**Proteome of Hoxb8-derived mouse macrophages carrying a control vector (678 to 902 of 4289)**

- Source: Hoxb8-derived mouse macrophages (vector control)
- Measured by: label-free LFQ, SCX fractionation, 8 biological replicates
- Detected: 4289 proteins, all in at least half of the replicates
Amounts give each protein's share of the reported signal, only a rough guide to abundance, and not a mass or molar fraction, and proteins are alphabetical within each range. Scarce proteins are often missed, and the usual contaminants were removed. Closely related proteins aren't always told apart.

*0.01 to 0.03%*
- Abhd12 – Lysophosphatidylserine lipase ABHD12
- Abi1 – Abl interactor 1
- Abracl – Costars family protein ABRACL
- Acot7 – Cytosolic acyl coenzyme A thioester hydrolase
- Acot9 – Acyl-coenzyme A thioesterase 9, mitochondrial
- Acp2 – Lysosomal acid phosphatase
- Adgre1 – Adhesion G protein-coupled receptor E1
- Adss1 – Adenylosuccinate synthetase isozyme 1
- Adss2 – Adenylosuccinate synthetase isozyme 2
- Aldh3b1 – Aldehyde dehydrogenase family 3 member B1
- Alyref – THO complex subunit 4
- Anp32e – Acidic leucine-rich nuclear phosphoprotein 32 family member E
- Anxa11 – Annexin A11
- Anxa7 – Annexin A7
- Ap1b1 – AP-1 complex subunit beta-1
- Ap2a2 – AP-2 complex subunit alpha-2
- Apbb1ip – Amyloid beta A4 precursor protein-binding family B member 1-interacting protein
- Apex1 – DNA repair nuclease/redox regulator APEX1
- Arcn1 – Coatomer subunit delta
- Arf5 – ADP-ribosylation factor 5
- Arf6 – ADP-ribosylation factor 6
- Arhgap1 – Rho GTPase-activating protein 1
- Arhgap17 – Rho GTPase-activating protein 17
- Arhgap45 – Rho GTPase-activating protein 45
- Arhgef2 – Rho guanine nucleotide exchange factor 2
- Atg7 – Ubiquitin-like modifier-activating enzyme ATG7
- Atp1b3 – Sodium/potassium-transporting ATPase subunit beta-3
- Camk2d – Calcium/calmodulin-dependent protein kinase type II subunit delta
- Capn1 – Calpain-1 catalytic subunit
- Capns1 – Calpain small subunit 1
- Celf2 – CUGBP Elav-like family member 2
- Cisd1 – CDGSH iron-sulfur domain-containing protein 1
- Copa – Coatomer subunit alpha
- Csde1 – Cold shock domain-containing protein E1
- Csnk2a1 – Casein kinase II subunit alpha
- Csrp1 – Cysteine and glycine-rich protein 1
- Cst3 – Cystatin-C
- Ctsh – Pro-cathepsin H
- Cux1 – Homeobox protein cut-like
- Cyfip1 – Cytoplasmic FMR1-interacting protein 1
- Cyrib – CYFIP-related Rac1 interactor B
- Ddx1 – ATP-dependent RNA helicase DDX1
- Ddx3x/D1Pas1 – ATP-dependent RNA helicase DDX3X
- Ddx3y – ATP-dependent RNA helicase DDX3Y
- Degs1 – Sphingolipid delta(4)-desaturase DES1
- Dek – Protein DEK
- Diaph1 – Protein diaphanous homolog 1
- Dnajc7 – DnaJ homolog subfamily C member 7
- Dock8 – Dedicator of cytokinesis protein 8
- Dpp3 – Dipeptidyl peptidase 3
- Dync1li1 – Cytoplasmic dynein 1 light intermediate chain 1
- Dynlrb1 – Dynein light chain roadblock-type 1
- Eef2k – Eukaryotic elongation factor 2 kinase
- Eif2s1 – Eukaryotic translation initiation factor 2 subunit 1
- Eif2s3x – Eukaryotic translation initiation factor 2 subunit 3, X-linked
- Eif3a – Eukaryotic translation initiation factor 3 subunit A
- Eif3b – Eukaryotic translation initiation factor 3 subunit B
- Eif3g – Eukaryotic translation initiation factor 3 subunit G
- Eif3i – Eukaryotic translation initiation factor 3 subunit I
- Eif3j1/Eif3j2 – Eukaryotic translation initiation factor 3 subunit J-A
- Eif3l – Eukaryotic translation initiation factor 3 subunit L
- Eif4e – Eukaryotic translation initiation factor 4E
- Eif4h – Eukaryotic translation initiation factor 4H
- Elavl1 – ELAV-like protein 1
- Elmo1 – Engulfment and cell motility protein 1
- Eloc – Elongin-C
- Ensa – Alpha-endosulfine
- Esyt1 – Extended synaptotagmin-1
- Ewsr1 – RNA-binding protein EWS
- Farsb – Phenylalanine--tRNA ligase beta subunit
- Fen1 – Flap endonuclease 1
- Fkbp15 – FK506-binding protein 15
- Fkbp3 – Peptidyl-prolyl cis-trans isomerase FKBP3
- Galns – N-acetylgalactosamine-6-sulfatase
- Gars1 – Glycine--tRNA ligase
- Gart – Trifunctional purine biosynthetic protein adenosine-3
- Gatd3 – Glutamine amidotransferase-like class 1 domain-containing protein 3, mitochondrial
- Gbp9 – Guanylate-binding protein 9
- Get3 – ATPase GET3
- Glb1 – Beta-galactosidase
- Gls – Glutaminase kidney isoform, mitochondrial
- Gltp – Glycolipid transfer protein
- Gmfb – Glia maturation factor beta
- Gnb2 – Guanine nucleotide-binding protein G(I)/G(S)/G(T) subunit beta-2
- Gnpda1 – Glucosamine-6-phosphate deaminase 1
- Golga3 – Golgin subfamily A member 3
- Gpx1 – Glutathione peroxidase 1
- H1-0 – Histone H1.0
- H2-D1/H2-L – H-2 class I histocompatibility antigen, D-B alpha chain
- Hdgf – Hepatoma-derived growth factor
- Hk1 – Hexokinase-1
- Hk2 – Hexokinase-2
- Hmgb2 – High mobility group protein B2
- Hnrnph1 – Heterogeneous nuclear ribonucleoprotein H
- Hnrnpul1 – Heterogeneous nuclear ribonucleoprotein U-like protein 1
- Hnrnpul2 – Heterogeneous nuclear ribonucleoprotein U-like protein 2
- Hpgds – Hematopoietic prostaglandin D synthase
- Hsd17b10 – 3-hydroxyacyl-CoA dehydrogenase type-2
- Hsd17b4 – Peroxisomal multifunctional enzyme type 2
- Hspa4l – Heat shock 70 kDa protein 4L
- Iars1 – Isoleucine--tRNA ligase, cytoplasmic
- Idh3a – Isocitrate dehydrogenase [NAD] subunit alpha, mitochondrial
- Impdh2 – Inosine-5'-monophosphate dehydrogenase 2
- Kgd4 – Alpha-ketoglutarate dehydrogenase component 4
- Kif5b – Kinesin-1 heavy chain
- Lactb – Serine beta-lactamase-like protein LACTB, mitochondrial
- Lamtor1 – Ragulator complex protein LAMTOR1
- Letm1 – Mitochondrial proton/calcium exchanger protein
- Lmnb1 – Lamin-B1
- Lmnb2 – Lamin-B2
- Lrrfip1 – Leucine-rich repeat flightless-interacting protein 1
- Lypla1 – Acyl-protein thioesterase 1
- Man2b2 – Epididymis-specific alpha-mannosidase
- Manf – Mesencephalic astrocyte-derived neurotrophic factor
- Map4 – Microtubule-associated protein 4
- Mapk3 – Mitogen-activated protein kinase 3
- Mapre1 – Microtubule-associated protein RP/EB family member 1
- Mbnl1 – Muscleblind like splicing regulator 1
- Mrc1 – Macrophage mannose receptor 1
- Mrpl12 – Large ribosomal subunit protein bL12m
- Msra – Mitochondrial peptide methionine sulfoxide reductase
- Mtap – S-methyl-5'-thioadenosine phosphorylase
- Mtch2 – Mitochondrial carrier homolog 2
- Mtdh – Protein LYRIC
- Mthfd1 – C-1-tetrahydrofolate synthase, cytoplasmic
- Naglu – Alpha-N-acetylglucosaminidase
- Nans – N-acetylneuraminate-9-phosphate synthase
- Napa – Alpha-soluble NSF attachment protein
- Ncf1 – Neutrophil cytosol factor 1
- Ncf4 – Neutrophil cytosol factor 4
- Ndufs2 – NADH dehydrogenase [ubiquinone] iron-sulfur protein 2, mitochondrial
- Ndufs4 – NADH dehydrogenase [ubiquinone] iron-sulfur protein 4, mitochondrial
- Niban1 – Protein Niban 1
- Niban2 – Protein Niban 2
- Nmt1 – Glycylpeptide N-tetradecanoyltransferase 1
- Nras – GTPase NRas
- Nsfl1c – NSFL1 cofactor p47
- Nucb1 – Nucleobindin-1
- Nutf2 – Nuclear transport factor 2
- Pacsin2 – Protein kinase C and casein kinase substrate in neurons protein 2
- Paics – Bifunctional phosphoribosylaminoimidazole carboxylase/phosphoribosylaminoimidazole succinocarboxamide synthetase
- Pcbp2 – Poly(rC) binding protein 2
- Pcyox1 – Prenylcysteine oxidase 1
- Pdap1 – 28 kDa heat- and acid-stable phosphoprotein
- Pdha1 – Pyruvate dehydrogenase E1 component subunit alpha, somatic form, mitochondrial
- Pdia4 – Protein disulfide-isomerase A4
- Pgm1 – Phosphoglucomutase-1
- Pid1 – PTB-containing, cubilin and LRP1-interacting protein
- Plin3 – Perilipin-3
- Plpbp – Pyridoxal phosphate homeostasis protein
- Ppa1 – Inorganic pyrophosphatase
- Prkcd – Protein kinase C delta type
- Prkcsh – Glucosidase 2 subunit beta
- Prpf8 – Pre-mRNA-processing-splicing factor 8
- Psma3 – Proteasome subunit alpha type-3
- Psmb2 – Proteasome subunit beta type-2
- Psmb5 – Proteasome subunit beta type-5
- Psmc1 – 26S proteasome regulatory subunit 4
- Psmc2 – 26S proteasome regulatory subunit 7
- Psmd1 – 26S proteasome non-ATPase regulatory subunit 1
- Psmd11 – 26S proteasome non-ATPase regulatory subunit 11
- Psmd2 – 26S proteasome non-ATPase regulatory subunit 2
- Psmd3 – 26S proteasome non-ATPase regulatory subunit 3
- Psmd6 – 26S proteasome non-ATPase regulatory subunit 6
- Psmd7 – 26S proteasome non-ATPase regulatory subunit 7
- Ptpa – Serine/threonine-protein phosphatase 2A activator
- Pycr2 – Pyrroline-5-carboxylate reductase 2
- Pygl – Glycogen phosphorylase, liver form
- Q91V76 – Ester hydrolase C11orf54 homolog
- Rab21 – Ras-related protein Rab-21
- Rab6a – Ras-related protein Rab-6A
- Rdx – Radixin
- Reep5 – Receptor expression-enhancing protein
- Rpl26 – Large ribosomal subunit protein uL24
- Rpl36a – Large ribosomal subunit protein eL42
- Rpl37a – Large ribosomal subunit protein eL43
- Rps29 – Small ribosomal subunit protein uS14
- Rsu1 – Ras suppressor protein 1
- Rtcb – RNA-splicing ligase RtcB homolog
- Samhd1 – Deoxynucleoside triphosphate triphosphohydrolase SAMHD1
- Sar1a – Small COPII coat GTPase SAR1A
- Septin11 – Septin-11
- Septin9 – Septin-9
- Set – Protein SET
- Sh3kbp1 – SH3 domain-containing kinase-binding protein 1
- Shmt2 – Serine hydroxymethyltransferase, mitochondrial
- Skap2 – Src kinase-associated phosphoprotein 2
- Skp1 – S-phase kinase-associated protein 1
- Slc25a11 – Mitochondrial 2-oxoglutarate/malate carrier protein
- Slc25a24 – Mitochondrial adenyl nucleotide antiporter SLC25A24
- Snrpd3 – Small nuclear ribonucleoprotein Sm D3
- Snrpn/Snrpb – Small nuclear ribonucleoprotein-associated protein N
- Snu13 – NHP2-like protein 1
- Snx3 – Sorting nexin-3
- Spcs1 – Signal peptidase complex subunit 1
- Sppl2a – Signal peptide peptidase-like 2A
- Sptan1 – Spectrin alpha chain, non-erythrocytic 1
- Sptbn1 – Spectrin beta chain, non-erythrocytic 1
- Sqstm1 – Sequestosome-1
- Sri – Sorcin
- Srsf1 – Serine/arginine-rich splicing factor 1
- Srsf2 – Serine/arginine-rich splicing factor 2
- Stat1 – Signal transducer and activator of transcription
- Stoml2 – Stomatin-like protein 2, mitochondrial
- Strap – Serine-threonine kinase receptor-associated protein
- Stx7 – Syntaxin-7
- Stxbp2 – Syntaxin-binding protein 2
- Sumo2/Sumo3 – Small ubiquitin-related modifier 2
- Syncrip – Heterogeneous nuclear ribonucleoprotein Q
- Tfrc – Transferrin receptor protein 1
- Timm13 – Mitochondrial import inner membrane translocase subunit Tim13
- Tmed10 – Transmembrane emp24 domain-containing protein 10
- Tmod3 – Tropomodulin-3
- Tra2b – Transformer-2 protein homolog beta
- Trim28 – Transcription intermediary factor 1-beta
- Tuba4a – Tubulin alpha-4A chain
- Tubb2a – Tubulin beta-2A chain
- Txn2 – Thioredoxin, mitochondrial
- Ube2m – NEDD8-conjugating enzyme Ubc12
- Uggt1 – UDP-glucose:glycoprotein glucosyltransferase 1
- Usp5 – Ubiquitin carboxyl-terminal hydrolase 5
- Vps33a – Vacuolar protein sorting-associated protein 33A
- Wars1 – Tryptophan--tRNA ligase, cytoplasmic
- Wipf1 – WAS/WASL-interacting protein family member 1
- Zc3hav1 – Zinc finger CCCH-type antiviral protein 1